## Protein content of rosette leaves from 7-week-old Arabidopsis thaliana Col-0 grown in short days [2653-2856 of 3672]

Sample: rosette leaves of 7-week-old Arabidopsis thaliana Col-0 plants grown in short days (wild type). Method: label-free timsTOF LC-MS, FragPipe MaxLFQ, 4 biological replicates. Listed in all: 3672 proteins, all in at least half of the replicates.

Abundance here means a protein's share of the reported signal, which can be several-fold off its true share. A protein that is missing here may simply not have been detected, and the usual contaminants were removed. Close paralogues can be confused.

rank	gene	description	amount (ppm)
2653	PAI2	N-(5'-phosphoribosyl)anthranilate isomerase 2, chloroplastic	60
2654	At4g31480	Coatomer subunit beta-1	60
2655	JAL23	Jacalin-related lectin 23	60
2656	UGT74F2	UDP-glycosyltransferase 74F2	60
2657	PAP2	prolyl aminopeptidase 2	60
2658	TIF3E1	Eukaryotic translation initiation factor 3 subunit E	60
2659	At1g78915	At1g78915	60
2660	MRS2-11	Magnesium transporter MRS2-11, chloroplastic	60
2661	CXE4	Probable carboxylesterase 4, mitochondrial	60
2662	At4g30620	Nucleoid-associated protein At4g30620, chloroplastic	60
2663	CPN60B4	Chaperonin 60 subunit beta 4, chloroplastic	60
2664	USP	UDP-sugar pyrophosphorylase	59
2665	NIFU2	NifU-like protein 2, chloroplastic	59
2666	At2g21860	At2g21860/F7D8.18	59
2667	DJ1E	DJ-1 protein homolog E	59
2668	CHY1	3-hydroxyisobutyryl-CoA hydrolase 1	59
2669	At4g39680	SAP domain-containing protein	59
2670	ABCG38	ABC transporter G family member 38	59
2671	CYP83B1	Cytochrome P450 83B1	59
2672	RPI4	Probable ribose-5-phosphate isomerase 4, chloroplastic	59
2673	At5g49555	Pyridine nucleotide-disulfide oxidoreductase domain-containing protein 2	59
2674	At2g34040	Apoptosis inhibitory protein 5 (API5)	59
2675	LRR-RLK	Probable leucine-rich repeat receptor-like serine/threonine-protein kinase At3g14840	59
2676	At5g04885	Uncharacterized protein At5g04885	59
2677	RD21B	Probable cysteine protease RD21B	59
2678	CPLS1	ATP-dependent Clp protease adapter protein CLPS1, chloroplastic	59
2679	At1g64100	Pentatricopeptide repeat-containing protein At1g64100	59
2680	PER42	Peroxidase 42	59
2681	RABA2B	Ras-related protein RABA2b	59
2682	PROC1	Pyrroline-5-carboxylate reductase	59
2683	At1g77670	At1g77670	58
2684	AIG2LC	AIG2-like protein C	58
2685	At1g72880	AT1G72880 protein	58
2686	At2g39960	Signal peptidase complex subunit 2	58
2687	At1g73170	P-loop containing nucleoside triphosphate hydrolases superfamily protein	58
2688	DGR2	Protein DUF642 L-GALACTONO-1,4-LACTONE-RESPONSIVE GENE 2	58
2689	At1g64430	AT1G64430 protein	58
2690	DDB1A	DNA damage-binding protein 1a	58
2691	TIM10	Mitochondrial import inner membrane translocase subunit TIM10	58
2692	HIPL2	HIPL2 protein	58
2693	ISCA	Iron-sulfur assembly protein IscA, chloroplastic	58
2694	SYCO	Cysteine--tRNA ligase, chloroplastic/mitochondrial	58
2695	VIK	Serine/threonine-protein kinase VIK	58
2696	RBCX2	Chaperonin-like RbcX protein 2, chloroplastic	58
2697	RBP45A	Polyadenylate-binding protein RBP45A	57
2698	At1g64500	F1N19.7	57
2699	At5g65250	Transmembrane protein	57
2700	SSU3	3-isopropylmalate dehydratase small subunit 3	57
2701	At1g64850	At1g64850/F13O11_15	57
2702	GC5	Golgin candidate 5	57
2703	At4g23680	Bet v I/Major latex protein domain-containing protein	57
2704	FHY	Bifunctional riboflavin kinase/FMN phosphatase	57
2705	CAD1	Probable cinnamyl alcohol dehydrogenase 1	57
2706	TOM2AH1	Tetraspanin-20	57
2707	KIC	Calcium-binding protein KIC	57
2708	PME44	Probable pectinesterase/pectinesterase inhibitor 44	57
2709	NTF2	Nuclear transport factor 2	57
2710	At4g16180	Uncharacterized protein	57
2711	EIF4A3	Eukaryotic initiation factor 4A-III homolog	57
2712	At3g59020	Importin beta-like SAD2 homolog	57
2713	At3g63260	non-specific serine/threonine protein kinase	57
2714	UGT71C4	Flavonol 3-O-glucosyltransferase UGT71C4	57
2715	At3g50270	HXXXD-type acyl-transferase family protein	57
2716	AthB-1		57
2717	At1g19130	RmlC-like jelly roll fold protein	57
2718	SCAMP3	Secretory carrier-associated membrane protein 3	57
2719	PAE5	Pectin acetylesterase 5	57
2720	SAM2	S-adenosylmethionine synthase 2	57
2721	CPK9	Calcium-dependent protein kinase 9	57
2722	MORF5	Multiple organellar RNA editing factor 5, chloroplastic/mitochondrial	57
2723	SCPL51	Serine carboxypeptidase-like 51	57
2724	CYTB5-B	Cytochrome b5 isoform B	57
2725	EMB1303	glucose sensitive mutant 3, embryo defective 1303	57
2726	BADC1	biotin/lipoyl attachment domain containing 1, BCCP-Like Protein 3	57
2727	GHS1	GLUCOSE HYPERSENSITIVE 1, LOW PHOTOSYNTHETIC EFFICIENCY2	57
2728	BOB1	Protein BOBBER 1	57
2729	At4g10100	Molybdopterin synthase sulfur carrier subunit	57
2730	SPMS	Spermine synthase	57
2731	ECR1	NEDD8-activating enzyme E1 catalytic subunit	57
2732	At2g25950	PITH domain protein (DUF1000)	57
2733	At4g39280	Phenylalanine--tRNA ligase alpha subunit, cytoplasmic	57
2734	LPAT1	1-acyl-sn-glycerol-3-phosphate acyltransferase LPAT1, chloroplastic	57
2735	NAPRT2	Nicotinate phosphoribosyltransferase 2	57
2736	AP4M	AP-4 complex subunit mu	57
2737	FUC1	Alpha-L-fucosidase 1	57
2738	At1g50570	At1g50570	57
2739	CRK10	Cysteine-rich receptor-like protein kinase 10	56
2740	At3g62560	small monomeric GTPase	56
2741	CYP71B6	Cytochrome P450 71B6	56
2742	FSD3	Superoxide dismutase [Fe] 3, chloroplastic	56
2743	GPX5	Probable glutathione peroxidase 5	56
2744	EXL2	Protein EXORDIUM-like 2	56
2745	At1g61900	Uncharacterized GPI-anchored protein At1g61900	56
2746	At1g62020	Coatomer subunit alpha-1	56
2747	At2g25510	Transmembrane protein	56
2748	EGY1	Probable zinc metalloprotease EGY1, chloroplastic	56
2749	SEC24A	Protein transport protein SEC24 A	56
2750	At1g58280	Phosphoglycerate mutase-like protein 2	56
2751	ML3	MD-2-related lipid-recognition protein 3	56
2752	At1g27530	Ubiquitin-fold modifier-conjugating enzyme 1	56
2753	MES16	pFDCC methylesterase MES16	56
2754	At3g28760	3-dehydroquinate synthase	56
2755	ASB1	Anthranilate synthase beta subunit 1, chloroplastic	56
2756	CAR8	Protein C2-DOMAIN ABA-RELATED 8	56
2757	PSL4	Glucosidase 2 subunit beta	56
2758	LAP3	Leucine aminopeptidase 3, chloroplastic	56
2759	BAM1	Beta-amylase 1, chloroplastic	56
2760	At5g02050	At5g02050	56
2761	ATP1	Probable pterin-4-alpha-carbinolamine dehydratase, chloroplastic	56
2762	SCPL50	Serine carboxypeptidase-like 50	56
2763	UBQ12	Polyubiquitin 12	56
2764	ITPK1	Inositol-tetrakisphosphate 1-kinase 1	55
2765	PP2AA3	Serine/threonine-protein phosphatase 2A 65 kDa regulatory subunit A gamma isoform	55
2766	At1g09870	Multiple inositol polyphosphate phosphatase 1	55
2767	UGT71B1	UDP-glycosyltransferase 71B1	55
2768	OEP64	Outer envelope protein 64, chloroplastic	55
2769	At5g17670	GPI inositol-deacylase	55
2770	AGAL2	Alpha-galactosidase 2	55
2771	UFD1	ubiquitin fusion degradation 1	55
2772	FLA4	Fasciclin-like arabinogalactan protein 4	55
2773	At4g32285	Probable clathrin assembly protein At4g32285	55
2774	FLOT1	Flotillin-like protein 1	55
2775	TRN1	Transportin-1	55
2776	RHIP1	RGS1-HXK1-interacting protein 1	55
2777	HNL	Alpha-hydroxynitrile lyase	55
2778	PLSP1	Chloroplast processing peptidase	55
2779	ACBP4	Acyl-CoA-binding domain-containing protein 4	55
2780	At2g47690	NADH dehydrogenase [ubiquinone] iron-sulfur protein 5-A	55
2781	SCPL34	Serine carboxypeptidase-like 34	55
2782	RAD52-2	DNA repair RAD52-like protein 2, chloroplastic	55
2783	RIBA2	Monofunctional riboflavin biosynthesis protein RIBA 2, chloroplastic	55
2784	NADK2	NAD kinase 2, chloroplastic	55
2785	At5g64460	Phosphoglycerate mutase-like protein 1	55
2786	At1g09500	AT1G09500 protein	55
2787	At3g24190	AT3g24190/MUJ8_17	55
2788	At1g56700	Peptidase C15, pyroglutamyl peptidase I-like protein	55
2789	GLCNAC1PUT1	UDP-N-acetylglucosamine diphosphorylase 1	55
2790	At5g59540	1-aminocyclopropane-1-carboxylate oxidase homolog 12	55
2791	RIBA1	Bifunctional riboflavin biosynthesis protein RIBA 1, chloroplastic	55
2792	MTX1	Mitochondrial outer membrane import complex protein METAXIN	55
2793	At1g63290	Ribulose-phosphate 3-epimerase	55
2794	DJA5	DNA J protein A5	55
2795	At2g25310	ER membrane protein complex subunit-like protein (DUF2012)	55
2796	UGGT	UDP-glucose:glycoprotein glucosyltransferase	55
2797	PUX7	Plant UBX domain-containing protein 7	55
2798	At5g66420	AT5g66420/K1F13_7	55
2799	PFD2	Prefoldin subunit 2	55
2800	At5g63680	Pyruvate kinase	54
2801	FER	Receptor-like protein kinase FERONIA	54
2802	HCC1	Protein SCO1 homolog 1, mitochondrial	54
2803	At1g06840	Probable LRR receptor-like serine/threonine-protein kinase At1g06840	54
2804	CML41	Probable calcium-binding protein CML41	54
2805	GSTU7	Glutathione S-transferase U7	54
2806	At1g55265	Uncharacterized protein	54
2807	BSK7	Serine/threonine-protein kinase BSK7	54
2808	DRP1E	Phragmoplastin DRP1E	54
2809	PRP19A	Pre-mRNA-processing factor 19 homolog 1	54
2810	SPS2	Solanesyl diphosphate synthase 2, chloroplastic	54
2811	At1g03900	Uncharacterized protein At1g03900	54
2812	TIF3H1	Eukaryotic translation initiation factor 3 subunit H	54
2813	RLPH2	Tyrosine-protein phosphatase RLPH2	54
2814	P2	NADP-dependent alkenal double bond reductase P2	54
2815	CYP706A1	cytochrome P450, family 706, subfamily A, polypeptide 1	54
2816	At4g24090	Uncharacterized protein AT4g24090	54
2817	TIR	Toll/interleukin-1 receptor-like protein	54
2818	PTAC5	Protein disulfide isomerase pTAC5, chloroplastic	54
2819	MSR2	Protein MANNAN SYNTHESIS-RELATED 2	54
2820	PMI1	Protein PLASTID MOVEMENT IMPAIRED 1	54
2821	At5g13560	At5g13560	54
2822	LSF2	Phosphoglucan phosphatase LSF2, chloroplastic	53
2823	PDAT1	Phospholipid:diacylglycerol acyltransferase 1	53
2824	NBP35	Cytosolic Fe-S cluster assembly factor NBP35	53
2825	RNS2	Ribonuclease 2	53
2826	At3g11560	Uncharacterized protein At3g11560	53
2827	CSN4	COP9 signalosome complex subunit 4	53
2828	CPK32	Calcium-dependent protein kinase 32	53
2829	CUL1	Cullin-1	53
2830	TTM3	Triphosphate tunnel metalloenzyme 3	53
2831	At2g26730	Probable inactive receptor kinase At2g26730	53
2832	CXXS1	Thioredoxin-like protein CXXS1	53
2833	RH6	DEAD-box ATP-dependent RNA helicase 6	53
2834	FATA2	Oleoyl-acyl carrier protein thioesterase 2, chloroplastic	53
2835	At1g60730	Probable aldo-keto reductase 5	53
2836	At5g49980	Transport inhibitor response 1-like protein	53
2837	FPGS1	Folylpolyglutamate synthase	53
2838	ATS3B	Embryo-specific protein ATS3B	53
2839	At3g60450	Phosphoglycerate mutase family protein	53
2840	At5g55860	WEB family protein At5g55860	53
2841	At3g18860	Transducin family protein / WD-40 repeat family protein	53
2842	MEE14	CCG-binding protein 1	53
2843	NFYB2	Nuclear transcription factor Y subunit B-2	53
2844	TRM9	tRNA (carboxymethyluridine(34)-5-O)-methyltransferase	53
2845	At1g28540	(thale cress) hypothetical protein	53
2846	SDR2b	Short-chain dehydrogenase/reductase 2b	53
2847	CP12-3	Calvin cycle protein CP12-3, chloroplastic	53
2848	At1g17490	At1g17490/F1L3_4	53
2849	ATO	Splicing factor SF3a60 homolog	53
2850	TIM13	Mitochondrial import inner membrane translocase subunit TIM13	52
2851	At3g46100	Histidine--tRNA ligase, chloroplastic/mitochondrial	52
2852	ABCC2	ABC transporter D family member 2, chloroplastic	52
2853	RGP1	UDP-arabinopyranose mutase 1	52
2854	At3g10840	Alpha/beta-Hydrolases superfamily protein	52
2855	At3g53470	2,3-bisphosphoglycerate-independent phosphoglycerate mutase	52
2856	SDH2-2	Succinate dehydrogenase [ubiquinone] iron-sulfur subunit 2, mitochondrial	52